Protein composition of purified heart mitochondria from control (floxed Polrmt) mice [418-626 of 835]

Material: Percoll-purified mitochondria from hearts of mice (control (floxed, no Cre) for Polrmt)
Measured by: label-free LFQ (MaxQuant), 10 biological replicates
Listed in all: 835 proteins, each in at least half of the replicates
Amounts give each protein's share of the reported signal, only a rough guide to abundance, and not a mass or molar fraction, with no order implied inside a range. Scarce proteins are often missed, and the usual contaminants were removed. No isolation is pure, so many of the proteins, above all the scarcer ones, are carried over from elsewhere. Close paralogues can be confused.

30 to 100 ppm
Abcb8 (Mitochondrial potassium channel ATP-binding subunit): known location: mitochondrion; Abhd10 (Palmitoyl-protein thioesterase ABHD10, mitochondrial): known location: mitochondrion; Acot7 (Cytosolic acyl coenzyme A thioester hydrolase): known location: cytoplasm and cytosol; Acp6 (Lysophosphatidic acid phosphatase type 6): known location: mitochondrion; Adck1 (AarF domain-containing protein kinase 1): known location: mitochondrion; Ahnak (AHNAK nucleoprotein); Amacr (Alpha-methylacyl-CoA racemase): known location: peroxisome and mitochondrion; Apoh (Beta-2-glycoprotein 1): known location: secreted; Atp1a1 (Sodium/potassium-transporting ATPase subunit alpha-1): known location: cell membrane and basolateral cell membrane; Atpaf1 (ATP synthase mitochondrial F1 complex assembly factor 1): known location: mitochondrion; Atpaf2 (ATP synthase mitochondrial F1 complex assembly factor 2): known location: mitochondrion; Bola1 (BolA-like protein 1): known location: mitochondrion; Cars2 (Probable cysteine--tRNA ligase, mitochondrial); Casq2 (Calsequestrin-2): known location: sarcoplasmic reticulum lumen; Cbr2 (Carbonyl reductase [NADPH] 2): known location: mitochondrion; Ccdc51 (Mitochondrial potassium channel): known location: mitochondrion; Cd36 (Platelet glycoprotein 4): known location: cell membrane and apical cell membrane; Chchd10 (Coiled-coil-helix-coiled-coil-helix domain containing 10); Chchd4 (Mitochondrial intermembrane space import and assembly protein 40): known location: mitochondrion; Clpb (Mitochondrial disaggregase): known location: mitochondrion; Cmc2 (COX assembly mitochondrial protein 2 homolog): known location: mitochondrion; Coa3 (Cytochrome c oxidase assembly factor 3 homolog, mitochondrial): known location: mitochondrion; Coa7 (Cytochrome c oxidase assembly factor 7): known location: mitochondrion; Cox7a2l (Cytochrome c oxidase subunit 7A2-like, mitochondrial): known location: mitochondrion; Cpt1a (Carnitine O-palmitoyltransferase 1, liver isoform): known location: mitochondrion; Cyb5r1 (NADH-cytochrome b5 reductase 1): known location: membrane; Dcakd (Dephospho-CoA kinase domain-containing protein).
Dguok (Deoxyguanosine kinase, mitochondrial): known location: mitochondrion and cytoplasm; Dmac2l (ATP synthase subunit s, mitochondrial): known location: mitochondrion; Dnajc19 (Mitochondrial import inner membrane translocase subunit TIM14): known location: mitochondrion; Dut (Deoxyuridine 5'-triphosphate nucleotidohydrolase): known location: nucleus; Ears2 (Nondiscriminating glutamyl-tRNA synthetase EARS2, mitochondrial): known location: mitochondrion; Echdc2 (Enoyl-CoA hydratase domain-containing protein 2, mitochondrial): known location: mitochondrion; Eef1a1 (Elongation factor 1-alpha 1): known location: cytoplasm and nucleus; Fabp4 (Fatty acid-binding protein, adipocyte): known location: cytoplasm and nucleus; Fam136a (Protein FAM136A); Fars2 (Phenylalanine--tRNA ligase, mitochondrial): known location: mitochondrion; Fdxr (NADPH:adrenodoxin oxidoreductase, mitochondrial): known location: mitochondrion; Fis1 (Mitochondrial fission 1 protein): known location: mitochondrion and peroxisome; Fxn (Frataxin, mitochondrial): known location: mitochondrion and cytoplasm; Gadd45gip1 (Large ribosomal subunit protein mL64): known location: mitochondrion and nucleus; Ghitm (Growth hormone-inducible transmembrane protein): known location: mitochondrion; Gpx4 (Phospholipid hydroperoxide glutathione peroxidase GPX4): known location: mitochondrion and cytoplasm; Grsf1 (G-rich sequence factor 1): known location: mitochondrion; H2bc4/H2bc9/H2bc18/… (Histone H2B type 1-C/E/G): known location: nucleus and chromosome; Higd1a (HIG1 domain family member 1A, mitochondrial): known location: mitochondrion; Hmgcs2 (Hydroxymethylglutaryl-CoA synthase, mitochondrial): known location: mitochondrion; Hsd17b4 (Peroxisomal multifunctional enzyme type 2): known location: peroxisome; Hsp90ab1 (Heat shock protein HSP 90-beta): known location: cytoplasm and melanosome; Isca1 (Iron-sulfur cluster assembly 1 homolog, mitochondrial): known location: mitochondrion; Iscu (Iron-sulfur cluster assembly enzyme ISCU): known location: mitochondrion; Kif5b (Kinesin-1 heavy chain): known location: cytoplasm and cytoskeleton; Kyat3 (Kynurenine--oxoglutarate transaminase 3); Lactb (Serine beta-lactamase-like protein LACTB, mitochondrial): known location: mitochondrion.
Maip1 (m-AAA protease-interacting protein 1, mitochondrial): known location: mitochondrion; Mcur1 (Mitochondrial calcium uniporter regulator 1): known location: mitochondrion; Mff (Mitochondrial fission factor): known location: mitochondrion and peroxisome; Mgst3 (Glutathione S-transferase 3, mitochondrial): known location: mitochondrion; Mipep (Mitochondrial intermediate peptidase): known location: mitochondrion; Mix23 (Protein MIX23); Mpv17 (Mitochondrial inner membrane protein Mpv17): known location: mitochondrion; Mrpl14 (Large ribosomal subunit protein uL14m): known location: mitochondrion; Mrpl16 (Large ribosomal subunit protein uL16m): known location: mitochondrion; Mrpl17 (Large ribosomal subunit protein bL17m): known location: mitochondrion; Mrpl2 (Large ribosomal subunit protein uL2m): known location: mitochondrion; Mrpl20 (Large ribosomal subunit protein bL20m): known location: mitochondrion; Mrpl21 (Large ribosomal subunit protein bL21m): known location: mitochondrion; Mrpl23 (Large ribosomal subunit protein uL23m): known location: mitochondrion; Mrpl24 (Large ribosomal subunit protein uL24m): known location: mitochondrion; Mrpl27 (Large ribosomal subunit protein bL27m): known location: mitochondrion; Mrpl30 (Large ribosomal subunit protein uL30m): known location: mitochondrion; Mrpl32 (Large ribosomal subunit protein bL32m): known location: mitochondrion; Mrpl33 (Large ribosomal subunit protein bL33m): known location: mitochondrion; Mrpl4 (Large ribosomal subunit protein uL4m): known location: mitochondrion; Mrpl41 (Large ribosomal subunit protein mL41): known location: mitochondrion; Mrpl44 (Large ribosomal subunit protein mL44): known location: mitochondrion; Mrpl45 (Large ribosomal subunit protein mL45): known location: mitochondrion; Mrpl48 (Large ribosomal subunit protein mL48): known location: mitochondrion; Mrpl49 (Large ribosomal subunit protein mL49): known location: mitochondrion; Mrpl50 (Large ribosomal subunit protein mL50): known location: mitochondrion; Mrpl51 (Large ribosomal subunit protein mL51): known location: mitochondrion.
Mrps10 (Small ribosomal subunit protein uS10m): known location: mitochondrion; Mrps11 (Small ribosomal subunit protein uS11m): known location: mitochondrion; Mrps14 (Small ribosomal subunit protein uS14m): known location: mitochondrion; Mrps15 (Small ribosomal subunit protein uS15m): known location: mitochondrion; Mrps16 (Small ribosomal subunit protein bS16m): known location: mitochondrion; Mrps17 (Small ribosomal subunit protein uS17m): known location: mitochondrion; Mrps18b (Small ribosomal subunit protein mS40): known location: mitochondrion; Mrps2 (Small ribosomal subunit protein uS2m): known location: mitochondrion; Mrps21 (Small ribosomal subunit protein bS21m): known location: mitochondrion; Mrps24 (Small ribosomal subunit protein uS3m): known location: mitochondrion; Mrps25 (Small ribosomal subunit protein mS25): known location: mitochondrion; Mrps26 (Small ribosomal subunit protein mS26): known location: mitochondrion; Mrps28 (Small ribosomal subunit protein bS1m): known location: mitochondrion; Mrps33 (Small ribosomal subunit protein mS33): known location: mitochondrion; Mrps6 (Small ribosomal subunit protein bS6m): known location: mitochondrion; Mrps7 (Small ribosomal subunit protein uS7m): known location: mitochondrion; Msra (Mitochondrial peptide methionine sulfoxide reductase): known location: mitochondrion and cytoplasm; Mtarc2 (Mitochondrial amidoxime reducing component 2): known location: mitochondrion and peroxisome; Mtco1 (Cytochrome c oxidase subunit 1): known location: mitochondrion; Mterf2 (Transcription termination factor 2, mitochondrial): known location: mitochondrion; Mtfr1l (Mitochondrial fission regulator 1-like): known location: mitochondrion; Mtif2 (Translation initiation factor IF-2, mitochondrial): known location: mitochondrion; Mtnd4 (NADH-ubiquinone oxidoreductase chain 4): known location: mitochondrion; Mtres1 (Mitochondrial transcription rescue factor 1): known location: mitochondrion; Mtx1 (Metaxin-1): known location: mitochondrion; Naca (Nascent polypeptide-associated complex subunit alpha, muscle-specific form): known location: cytoplasm and nucleus; Ndufaf3 (NADH dehydrogenase [ubiquinone] 1 alpha subcomplex assembly factor 3): known location: nucleus and mitochondrion.
Ndufaf5 (Arginine-hydroxylase NDUFAF5, mitochondrial): known location: mitochondrion; Ndufaf6 (NADH dehydrogenase (ubiquinone) complex I, assembly factor 6): known location: mitochondrion; Ndufaf7 (Protein arginine methyltransferase NDUFAF7, mitochondrial): known location: mitochondrion; Nit2 (Omega-amidase NIT2): known location: cytoplasm; Nlrx1 (NLR family member X1): known location: mitochondrion; Nmnat3 (Nicotinamide/nicotinic acid mononucleotide adenylyltransferase 3): known location: mitochondrion; Nppa (Natriuretic peptides A): known location: secreted and perikaryon; Nt5dc3 (5'-nucleotidase domain-containing protein 3); Oxa1l (Mitochondrial inner membrane protein OXA1L): known location: mitochondrion; Pam16 (Mitochondrial import inner membrane translocase subunit TIM16): known location: mitochondrion; Pcbd2 (Pterin-4-alpha-carbinolamine dehydratase 2); Pdia3 (Protein disulfide-isomerase A3): known location: endoplasmic reticulum and melanosome; Pdpr (Pyruvate dehydrogenase phosphatase regulatory subunit, mitochondrial): known location: mitochondrion; Pgam5 (Serine/threonine-protein phosphatase PGAM5, mitochondrial): known location: mitochondrion; Pnkd (Probable thioesterase PNKD): known location: cell membrane and mitochondrion; Poldip2 (Polymerase delta-interacting protein 2): known location: mitochondrion and nucleus; Pptc7 (Protein phosphatase PTC7 homolog): known location: mitochondrion; Prodh (Proline dehydrogenase 1, mitochondrial): known location: mitochondrion; Ptpmt1 (Phosphatidylglycerophosphatase and protein-tyrosine phosphatase 1): known location: mitochondrion; Ptrh2 (Peptidyl-tRNA hydrolase 2, mitochondrial): known location: mitochondrion; Pyurf (Protein preY, mitochondrial): known location: mitochondrion; Qrsl1 (Glutamyl-tRNA(Gln) amidotransferase subunit A, mitochondrial): known location: mitochondrion; Rdh14 (Retinol dehydrogenase 14); Rhot1 (Mitochondrial Rho GTPase 1): known location: mitochondrion; Rhot2 (Mitochondrial Rho GTPase 2): known location: mitochondrion; Romo1 (Reactive oxygen species modulator 1): known location: mitochondrion; Rpl18 (Large ribosomal subunit protein eL18): known location: cytoplasm and cytosol.
Rpl4 (Large ribosomal subunit protein uL4): known location: cytoplasm; S2bpcox16 (Cytochrome c oxidase assembly protein COX16 homolog, mitochondrial); Sars2 (Serine--tRNA ligase, mitochondrial): known location: mitochondrion; Sdhaf2 (Succinate dehydrogenase assembly factor 2, mitochondrial): known location: mitochondrion; Sdhd (Succinate dehydrogenase [ubiquinone] cytochrome b small subunit, mitochondrial): known location: mitochondrion; Serhl (Serine hydrolase-like protein): known location: cytoplasm and perinuclear region; Sirt3 (NAD-dependent protein deacetylase sirtuin-3): known location: mitochondrion and cytoplasm; Spg7 (Mitochondrial inner membrane m-AAA protease component paraplegin): known location: mitochondrion; Sptan1 (Spectrin alpha chain, non-erythrocytic 1); Srl (Sarcalumenin): known location: sarcoplasmic reticulum lumen and sarcoplasmic reticulum membrane; Suox (Sulfite oxidase, mitochondrial): known location: mitochondrion; Supv3l1 (ATP-dependent RNA helicase SUPV3L1, mitochondrial): known location: nucleus and mitochondrion; Surf1 (Surfeit locus protein 1): known location: mitochondrion; Tars2 (Threonine--tRNA ligase, mitochondrial): known location: mitochondrion; Tefm (Transcription elongation factor, mitochondrial): known location: mitochondrion; Tha1 (L-threonine aldolase); Timm21 (Mitochondrial import inner membrane translocase subunit Tim21): known location: mitochondrion; Timm23 (Mitochondrial import inner membrane translocase subunit Tim23): known location: mitochondrion; Timm29 (Mitochondrial import inner membrane translocase subunit Tim29): known location: mitochondrion; Timmdc1 (Complex I assembly factor TIMMDC1, mitochondrial): known location: mitochondrion; Tmem11 (Transmembrane protein 11, mitochondrial): known location: mitochondrion; Tmem143 (Transmembrane protein 143): known location: membrane; Tmlhe (Trimethyllysine dioxygenase, mitochondrial): known location: mitochondrion; Tnni3 (Troponin I, cardiac muscle); Tomm20 (Mitochondrial import receptor subunit TOM20 homolog): known location: mitochondrion; Tomm5 (Mitochondrial import receptor subunit TOM5 homolog): known location: mitochondrion; Tpi1 (Triosephosphate isomerase): known location: cytoplasm.
Tpm1 (Tropomyosin 1, alpha); Tuba1b (Tubulin alpha-1B chain): known location: cytoplasm and cytoskeleton; Tubb4b (Tubulin beta-4B chain): known location: cytoplasm and cytoskeleton; Uqcc1 (Ubiquinol-cytochrome c reductase complex assembly factor 1): known location: mitochondrion and cytoplasmic vesicle; Uqcc2 (Ubiquinol-cytochrome c reductase complex assembly factor 2): known location: mitochondrion; Vars2 (Valine--tRNA ligase, mitochondrial): known location: mitochondrion; Yars2 (Tyrosine--tRNA ligase, mitochondrial): known location: mitochondrion.

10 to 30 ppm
Acaa1a/Acaa1b (3-ketoacyl-CoA thiolase A, peroxisomal): known location: peroxisome; Chchd7 (Coiled-coil-helix-coiled-coil-helix domain-containing protein 7): known location: mitochondrion; Dbi (Acyl-CoA-binding protein): known location: endoplasmic reticulum and Golgi; Des (Desmin): known location: cytoplasm and myofibril; Fmc1 (Protein FMC1 homolog): known location: mitochondrion; Gpt2 (Alanine aminotransferase 2); Guf1 (Translation factor Guf1, mitochondrial): known location: mitochondrion; H3c2 (Histone H3.2): known location: nucleus and chromosome; Hagh (Hydroxyacylglutathione hydrolase, mitochondrial): known location: mitochondrion and cytoplasm; Hars2 (Histidine--tRNA ligase, mitochondrial): known location: mitochondrion.
Hdhd5 (Haloacid dehalogenase-like hydrolase domain-containing 5); Hmgb1 (High mobility group protein B1): known location: nucleus and cytoplasm; Hscb (Iron-sulfur cluster co-chaperone protein HscB): known location: cytoplasm and mitochondrion; Hsp90b1 (Endoplasmin): known location: endoplasmic reticulum and sarcoplasmic reticulum lumen; Hspg2 (Basement membrane-specific heparan sulfate proteoglycan core protein): known location: secreted and extracellular space; Ldb3 (LIM domain-binding protein 3): known location: cytoplasm and perinuclear region; Lyrm7 (Complex III assembly factor LYRM7): known location: mitochondrion; Mars2 (Methionine--tRNA ligase, mitochondrial): known location: mitochondrion; Mdh1 (Malate dehydrogenase, cytoplasmic): known location: cytoplasm and cytosol; Mrpl18 (Large ribosomal subunit protein uL18m): known location: mitochondrion.
Mrpl34 (Large ribosomal subunit protein bL34m): known location: mitochondrion; Mrpl42 (Large ribosomal subunit protein mL42): known location: mitochondrion; Mrpl54 (Large ribosomal subunit protein mL54): known location: mitochondrion; Mrpl55 (Large ribosomal subunit protein mL55): known location: mitochondrion; Nudt2 (Bis(5'-nucleosyl)-tetraphosphatase [asymmetrical]); Oxld1 (Oxidoreductase-like domain-containing protein 1); Pcmt1 (Protein-L-isoaspartate(D-aspartate) O-methyltransferase): known location: cytoplasm and cytosol; Ppia (Peptidyl-prolyl cis-trans isomerase A): known location: cytoplasm and secreted; Rab1a (small monomeric GTPase); Rdh13 (Retinol dehydrogenase 13): known location: mitochondrion.
Rpl13 (Large ribosomal subunit protein eL13): known location: cytoplasm; Rpl13a (Large ribosomal subunit protein uL13): known location: cytoplasm; Rpl7 (Large ribosomal subunit protein uL30): known location: cytoplasm; Rpl7a (Large ribosomal subunit protein eL8): known location: cytoplasm; Rplp0 (Large ribosomal subunit protein uL10): known location: nucleus and cytoplasm; Rplp2 (Large ribosomal subunit protein P2); Them4 (Acyl-coenzyme A thioesterase THEM4): known location: cell membrane and cell projection; Timm17b (Mitochondrial import inner membrane translocase subunit Tim17-B): known location: mitochondrion; Timm8a1 (Mitochondrial import inner membrane translocase subunit Tim8 A): known location: mitochondrion; Timm8b (Mitochondrial import inner membrane translocase subunit Tim8 B): known location: mitochondrion.